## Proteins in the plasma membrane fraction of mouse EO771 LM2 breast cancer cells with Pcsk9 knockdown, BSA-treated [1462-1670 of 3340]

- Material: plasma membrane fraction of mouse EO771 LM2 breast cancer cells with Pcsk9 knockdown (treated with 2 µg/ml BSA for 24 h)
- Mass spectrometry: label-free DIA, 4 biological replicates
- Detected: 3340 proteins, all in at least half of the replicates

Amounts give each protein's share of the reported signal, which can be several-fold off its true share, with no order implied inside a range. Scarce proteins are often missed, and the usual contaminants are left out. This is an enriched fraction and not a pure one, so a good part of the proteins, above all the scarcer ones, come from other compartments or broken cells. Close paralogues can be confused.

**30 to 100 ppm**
- Abcg1, ATP-binding cassette sub-family G member 1 — annotated in: endoplasmic reticulum and Golgi
- Abhd17b, Alpha/beta hydrolase domain-containing protein 17B — annotated in: cell membrane and recycling endosome membrane
- Abracl, Costars family protein ABRACL
- Adcy3, Adenylate cyclase type 3 — annotated in: cell membrane and cell projection
- Aip, AH receptor-interacting protein — annotated in: cytoplasm
- Ak1, Adenylate kinase isoenzyme 1 — annotated in: cytoplasm
- Aldh3b1, Aldehyde dehydrogenase family 3 member B1 — annotated in: cell membrane
- Alyref, THO complex subunit 4 — annotated in: nucleus and cytoplasm
- Ankrd46, Ankyrin repeat domain-containing protein 46 — annotated in: membrane
- Ap1s1, AP-1 complex subunit sigma-1A — annotated in: Golgi and cytoplasmic vesicle membrane
- Apbb1ip, Amyloid beta A4 precursor protein-binding family B member 1-interacting protein — annotated in: cell membrane and cell projection
- Apex1, DNA repair nuclease/redox regulator APEX1 — annotated in: nucleus and nucleolus
- Apmap, Adipocyte plasma membrane-associated protein — annotated in: membrane
- Arhgef40, Rho guanine nucleotide exchange factor 40 — annotated in: cytoplasm
- Arl6ip5, PRA1 family protein 3 — annotated in: endoplasmic reticulum and cell membrane
- Arl8a, ADP-ribosylation factor-like protein 8A — annotated in: late endosome membrane and lysosome
- Arrdc3, Arrestin domain-containing protein 3 — annotated in: cytoplasm and cell membrane
- Atg9a, Autophagy-related protein 9A — annotated in: preautophagosomal structure membrane and cytoplasmic vesicle
- Atl3, Atlastin-3 — annotated in: endoplasmic reticulum
- Atp13a1, Endoplasmic reticulum transmembrane helix translocase — annotated in: endoplasmic reticulum
- Atp2c1, Calcium-transporting ATPase type 2C member 1 — annotated in: Golgi
- Atp5me, ATP synthase F(0) complex subunit e, mitochondrial — annotated in: mitochondrion
- Atp6ap1, V-type proton ATPase subunit S1 — annotated in: endoplasmic reticulum and cytoplasmic vesicle
- Atp6ap2, Renin receptor — annotated in: endoplasmic reticulum and lysosome
- Atp6v1g1, V-type proton ATPase subunit G 1 — annotated in: apical cell membrane
- Atp7a, Copper-transporting ATPase 1 — annotated in: Golgi and cell membrane
- Atrn, Attractin — annotated in: cell membrane
- Birc6, Dual E2 ubiquitin-conjugating enzyme/E3 ubiquitin-protein ligase BIRC6 — annotated in: Golgi and endosome
- Bmpr1a, Bone morphogenetic protein receptor type-1A — annotated in: cell membrane and cell surface
- Bpnt1, 3'(2'),5'-bisphosphate nucleotidase 1
- Brox, BRO1 domain-containing protein BROX — annotated in: nucleus
- Bub3, Mitotic checkpoint protein BUB3 — annotated in: nucleus and chromosome
- Bzw2, eIF5-mimic protein 1 — annotated in: cytoplasm
- Calcoco1, Calcium-binding and coiled-coil domain-containing protein 1 — annotated in: cytoplasm and nucleus
- Cars1, Cysteine--tRNA ligase, cytoplasmic — annotated in: cytoplasm
- Cask, Peripheral plasma membrane protein CASK — annotated in: nucleus and cytoplasm
- Ccnyl1, Cyclin-Y-like protein 1 — annotated in: cell membrane
- Cdc42bpb, Serine/threonine-protein kinase MRCK beta — annotated in: cytoplasm and cell membrane
- Cdh13, Cadherin-13 — annotated in: cell membrane and cytoplasm
- Cept1, Choline/ethanolaminephosphotransferase 1 — annotated in: endoplasmic reticulum and nucleus
- Chd4, Chromodomain-helicase-DNA-binding protein 4 — annotated in: nucleus and cytoplasm
- Chmp5, Charged multivesicular body protein 5 — annotated in: cytoplasm and cytosol
- Chordc1, Cysteine and histidine-rich domain-containing protein 1
- Ciapin1, Anamorsin — annotated in: cytoplasm and nucleus
- Cks1b, Cyclin-dependent kinases regulatory subunit 1
- Clptm1, Putative lipid scramblase CLPTM1 — annotated in: membrane
- Clu, Clusterin — annotated in: secreted and nucleus
- Cluh, Clustered mitochondria protein homolog
- Cmtm7, CKLF-like MARVEL transmembrane domain-containing protein 7 — annotated in: membrane
- Cnnm2, Metal transporter CNNM2 — annotated in: cell membrane
- Comt, Catechol O-methyltransferase — annotated in: cytoplasm and cell membrane
- Cpne3, Copine-3 — annotated in: nucleus and cytoplasm
- Crk, Adapter molecule crk — annotated in: cytoplasm and cell membrane
- Csnk1a1, Casein kinase I isoform alpha — annotated in: cytoplasm and cytoskeleton
- Cybc1, Cytochrome b-245 chaperone 1 — annotated in: endoplasmic reticulum
- Dcaf8, DDB1- and CUL4-associated factor 8 — annotated in: nucleus and cytoplasm
- Dctn2, Dynactin subunit 2 — annotated in: cytoplasm and cytoskeleton
- Dld, Dihydrolipoyl dehydrogenase, mitochondrial — annotated in: mitochondrion and nucleus
- Dnajb12, DnaJ homolog subfamily B member 12 — annotated in: endoplasmic reticulum and nucleus
- Dnajb4, DnaJ homolog subfamily B member 4 — annotated in: cytoplasm and cell membrane
- Dpm3, Dolichol-phosphate mannosyltransferase subunit 3 — annotated in: endoplasmic reticulum
- Dut, Deoxyuridine 5'-triphosphate nucleotidohydrolase — annotated in: nucleus
- Dync1li1, Cytoplasmic dynein 1 light intermediate chain 1 — annotated in: cytoplasm and chromosome
- Dysf, Dysferlin — annotated in: cell membrane and sarcolemma
- Ebp, 3-beta-hydroxysteroid-Delta(8),Delta(7)-isomerase — annotated in: endoplasmic reticulum and nucleus
- Eci1, Enoyl-CoA delta isomerase 1, mitochondrial — annotated in: mitochondrion
- Eif2b3, Eukaryotic translation initiation factor 2B, subunit 3
- Elovl1, Very long chain fatty acid elongase 1 — annotated in: endoplasmic reticulum
- Ergic1, Endoplasmic reticulum-Golgi intermediate compartment protein 1 — annotated in: endoplasmic reticulum and Golgi
- Ermp1, Endoplasmic reticulum metallopeptidase 1 — annotated in: endoplasmic reticulum
- Erp29, Endoplasmic reticulum resident protein 29 — annotated in: endoplasmic reticulum and melanosome
- Etfb, Electron transfer flavoprotein subunit beta — annotated in: mitochondrion
- Exoc8, Exocyst complex component 8 — annotated in: cytoplasm and perinuclear region
- Fads2, Acyl-CoA 6-desaturase — annotated in: endoplasmic reticulum
- Fam234b, Protein FAM234B — annotated in: membrane and Golgi
- Fau, Ubiquitin-like FUBI-ribosomal protein eS30 fusion protein — annotated in: nucleus and cytoplasm
- Fbxl20, F-box/LRR-repeat protein 20 — annotated in: cytoplasm
- Fhl3, Four and a half LIM domains protein 3 — annotated in: nucleus and cytoplasm
- Fis1, Mitochondrial fission 1 protein — annotated in: mitochondrion and peroxisome
- Fkbp11, Peptidyl-prolyl cis-trans isomerase FKBP11 — annotated in: membrane
- Fkbp2, Peptidyl-prolyl cis-trans isomerase FKBP2 — annotated in: endoplasmic reticulum
- Flot1, Flotillin-1 — annotated in: cell membrane and endosome
- Frmd4a, FERM domain-containing protein 4A — annotated in: cytoplasm and cytoskeleton
- Ftl1, Ferritin light chain 1 — annotated in: cytoplasm and cytoplasmic vesicle
- Gbf1, Golgi-specific brefeldin A-resistance guanine nucleotide exchange factor 1 — annotated in: Golgi and endoplasmic reticulum
- Gnao1, Guanine nucleotide-binding protein G(o) subunit alpha — annotated in: cell membrane and membrane
- Gorasp2, Golgi reassembly-stacking protein 2 — annotated in: Golgi and endoplasmic reticulum
- Gsr, Glutathione reductase, mitochondrial — annotated in: mitochondrion and cytoplasm
- Gstm1, Glutathione S-transferase Mu 1 — annotated in: cytoplasm
- Hars1, Histidine--tRNA ligase, cytoplasmic — annotated in: cytoplasm
- Hip1, Huntingtin-interacting protein 1 — annotated in: cytoplasm and nucleus
- Hmmr, Hyaluronan mediated motility receptor — annotated in: cell surface and cytoplasm
- Hmox2, Heme oxygenase 2 — annotated in: microsome membrane and endoplasmic reticulum
- Hspb8, Heat shock protein beta-8 — annotated in: cytoplasm and nucleus
- Igbp1, Immunoglobulin-binding protein 1 — annotated in: cytoplasm
- Ipo11, Importin-11 — annotated in: cytoplasm and nucleus
- Itpa, Inosine triphosphate pyrophosphatase — annotated in: cytoplasm
- Itsn1, Intersectin-1 — annotated in: endomembrane system and synapse
- Kank2, KN motif and ankyrin repeat domain-containing protein 2 — annotated in: cytoplasm and mitochondrion
- Khsrp, Far upstream element-binding protein 2 — annotated in: nucleus and cytoplasm
- Kif13b, Kinesin family member 13B
- Larp4, La-related protein 4 — annotated in: cytoplasm and stress granule
- Lgals8, Galectin-8 — annotated in: cytoplasmic vesicle and cytoplasm
- Lmbrd1, Lysosomal cobalamin transport escort protein LMBD1 — annotated in: endoplasmic reticulum and lysosome
- Luzp1, Leucine zipper protein 1 — annotated in: cytoplasm and cytoskeleton
- Lxn, Latexin — annotated in: cytoplasm
- Map1s, Microtubule-associated protein 1S — annotated in: nucleus and cytoplasm
- Mcam, Cell surface glycoprotein MUC18 — annotated in: membrane
- Mcm4, DNA replication licensing factor MCM4 — annotated in: nucleus and chromosome
- Mindy1, Ubiquitin carboxyl-terminal hydrolase MINDY-1
- Mob4, MOB-like protein phocein — annotated in: cytoplasm and perinuclear region
- Mroh1, Maestro heat-like repeat-containing protein family member 1 — annotated in: lysosome
- Mt2, Metallothionein-2
- Mvb12a, Multivesicular body subunit 12A — annotated in: cytoplasm and cytoskeleton
- Mydgf, Myeloid-derived growth factor — annotated in: secreted and endoplasmic reticulum
- Myg1, MYG1 exonuclease — annotated in: nucleus and nucleoplasm
- Naa10, N-alpha-acetyltransferase 10 — annotated in: cytoplasm and nucleus
- Naa15, N-alpha-acetyltransferase 15, NatA auxiliary subunit
- Naa25, N-alpha-acetyltransferase 25, NatB auxiliary subunit — annotated in: cytoplasm
- Ndrg3, Protein NDRG3
- Necap1, Adaptin ear-binding coat-associated protein 1 — annotated in: cytoplasmic vesicle and clathrin-coated vesicle membrane
- Nelfb, Negative elongation factor B
- Nf1, Neurofibromin — annotated in: nucleus and nucleolus
- Nup98, Nuclear pore complex protein Nup98-Nup96 — annotated in: nucleus and nuclear pore complex
- Pard3, Partitioning defective 3 homolog — annotated in: cytoplasm and endomembrane system
- Pbdc1, Protein PBDC1
- Pcdhgb5, Protocadherin gamma B5
- Pcyt1a, Choline-phosphate cytidylyltransferase A — annotated in: cytoplasm and cytosol
- Pdcd10, Programmed cell death protein 10 — annotated in: cytoplasm and Golgi
- Pex11b, Peroxisomal membrane protein 11B — annotated in: peroxisome
- Pex5, Peroxisomal targeting signal 1 receptor — annotated in: cytoplasm and cytosol
- Pi4k2b, Phosphatidylinositol 4-kinase type 2-beta — annotated in: cytoplasm and cytosol
- Pigs, GPI-anchor transamidase component PIGS — annotated in: endoplasmic reticulum
- Pitpna, Phosphatidylinositol transfer protein alpha isoform — annotated in: cytoplasm and nucleus
- Plekhb2, Pleckstrin homology domain-containing family B member 2 — annotated in: recycling endosome membrane
- Plscr3, Phospholipid scramblase 3 — annotated in: mitochondrion and nucleus
- Plxna1, Plexin-A1 — annotated in: cell membrane
- Plxnd1, Plexin-D1 — annotated in: cell membrane and cell projection
- Polr2e, DNA-directed RNA polymerases I, II, and III subunit RPABC1 — annotated in: nucleus and nucleolus
- Ppil1, Peptidyl-prolyl cis-trans isomerase-like 1 — annotated in: nucleus
- Ppm1g, Protein phosphatase 1G — annotated in: nucleus and membrane
- Ppp1r7, Protein phosphatase 1 regulatory subunit 7 — annotated in: nucleus
- Prpf19, Pre-mRNA-processing factor 19 — annotated in: nucleus and nucleoplasm
- Psmb3, Proteasome subunit beta type-3 — annotated in: cytoplasm and nucleus
- Psmd13, 26S proteasome non-ATPase regulatory subunit 13
- Psph, Phosphoserine phosphatase — annotated in: cytoplasm and cytosol
- Ptpn11, Tyrosine-protein phosphatase non-receptor type 11 — annotated in: cytoplasm
- Purb, Transcriptional regulator protein Pur-beta — annotated in: nucleus
- Pus7, Pseudouridylate synthase 7 homolog — annotated in: nucleus
- Rab3gap2, Rab3 GTPase-activating protein non-catalytic subunit — annotated in: cytoplasm and endoplasmic reticulum
- Racgap1, Rac GTPase-activating protein 1 — annotated in: nucleus and cytoplasm
- Rbmxl1, RNA binding motif protein, X-linked-like-1 — annotated in: nucleus
- Rcc1, Regulator of chromosome condensation — annotated in: nucleus and chromosome
- Rin1, Ras and Rab interactor 1 — annotated in: cytoplasm and membrane
- Riok1, Serine/threonine-protein kinase RIO1 — annotated in: cytoplasm and cytosol
- Rnf149, E3 ubiquitin-protein ligase RNF149 — annotated in: membrane
- Rnpep, Aminopeptidase B — annotated in: secreted
- Rpl37, Large ribosomal subunit protein eL37 — annotated in: cytoplasm
- Rrp9, U3 small nucleolar RNA-interacting protein 2 — annotated in: nucleus and nucleolus
- Rsl1d1, Ribosomal L1 domain-containing protein 1 — annotated in: nucleus and nucleolus
- Samm50, Sorting and assembly machinery component 50 homolog — annotated in: mitochondrion and cytoplasm
- Sapcd2, Suppressor APC domain-containing protein 2 — annotated in: cytoplasm and nucleus
- Sar1a, GTP-binding protein SAR1a
- Scfd1, Sec1 family domain-containing protein 1 — annotated in: cytoplasm and endoplasmic reticulum
- Scp2, Sterol carrier protein 2 — annotated in: cytoplasm and peroxisome
- Sec23a, Protein transport protein Sec23A — annotated in: cytoplasmic vesicle and copii-coated vesicle membrane
- Sec63, Translocation protein SEC63 homolog — annotated in: endoplasmic reticulum
- Sema4b, Semaphorin-4B — annotated in: membrane
- Septin10, Septin-10 — annotated in: cytoplasm and cytoskeleton
- Sgta, Small glutamine-rich tetratricopeptide repeat-containing protein alpha — annotated in: cytoplasm and nucleus
- Slc20a1, Sodium-dependent phosphate transporter 1 — annotated in: cell membrane
- Slc43a2, Large neutral amino acids transporter small subunit 4 — annotated in: cell membrane and basolateral cell membrane
- Slc49a4, Solute carrier family 49 member 4 — annotated in: lysosome
- Snrpa1, U2 small nuclear ribonucleoprotein A' — annotated in: nucleus
- Sorbs1, Sorbin and SH3 domain-containing protein 1
- Spg21, Maspardin — annotated in: cytoplasm
- Sptlc2, Serine palmitoyltransferase 2 — annotated in: endoplasmic reticulum
- Sri, Sorcin — annotated in: cytoplasm and sarcoplasmic reticulum membrane
- Srp9, Signal recognition particle 9 kDa protein — annotated in: cytoplasm
- Srpk1, SRSF protein kinase 1 — annotated in: cytoplasm and nucleus
- Stau1, Double-stranded RNA-binding protein Staufen homolog 1
- Stoml2, Stomatin-like protein 2, mitochondrial — annotated in: cell membrane and mitochondrion
- Stx16, Syntaxin-16 — annotated in: Golgi
- Svil, Supervillin — annotated in: cell membrane and cytoplasm
- Tecr, Very-long-chain enoyl-CoA reductase — annotated in: endoplasmic reticulum
- Them6, Protein THEM6 — annotated in: secreted
- Tm7sf3, Transmembrane 7 superfamily member 3 — annotated in: cell membrane
- Tmem106a, Transmembrane protein 106A — annotated in: cell membrane
- Tmem51, Transmembrane protein 51 — annotated in: membrane
- Tpcn1, Two pore calcium channel protein 1 — annotated in: lysosome and endosome membrane
- Tpd52, Tumor protein D52
- Tprg1l, Tumor protein p63-regulated gene 1-like protein — annotated in: cytoplasmic vesicle and secretory vesicle
- Trmt112, Multifunctional methyltransferase subunit TRM112-like protein — annotated in: nucleus and nucleoplasm
- Tsr1, Pre-rRNA-processing protein TSR1 homolog — annotated in: nucleus and nucleolus
- Ttc7a, Tetratricopeptide repeat protein 7A — annotated in: cytoplasm and cell membrane
- Ube2i, SUMO-conjugating enzyme UBC9 — annotated in: nucleus and cytoplasm
- Ube2l3, Ubiquitin-conjugating enzyme E2 L3 — annotated in: nucleus and cytoplasm
- Ube2v2, Ubiquitin-conjugating enzyme E2 variant 2
- Ube4b, Ubiquitin conjugation factor E4 B — annotated in: cytoplasm and nucleus
- Ubl4a, Ubiquitin-like protein 4A — annotated in: cytoplasm and cytosol
- Ubqln4, Ubiquilin-4 — annotated in: nucleus and cytoplasm
- Ubr2, E3 ubiquitin-protein ligase UBR2 — annotated in: nucleus and chromosome
- Uqcrc1, Cytochrome b-c1 complex subunit 1, mitochondrial — annotated in: mitochondrion
- Usp9x, Ubiquitin carboxyl-terminal hydrolase 9X — annotated in: cytoplasm and cytosol
- Vps26b, Vacuolar protein sorting-associated protein 26B — annotated in: cytoplasm and membrane
- Vti1a, Vesicle transport through interaction with t-SNAREs homolog 1A — annotated in: Golgi
- Xdh, Xanthine dehydrogenase/oxidase — annotated in: cytoplasm and peroxisome
- Xpnpep1, Xaa-Pro aminopeptidase 1 — annotated in: cytoplasm and cytosol
- Zpr1, Zinc finger protein ZPR1 — annotated in: nucleus and cytoplasm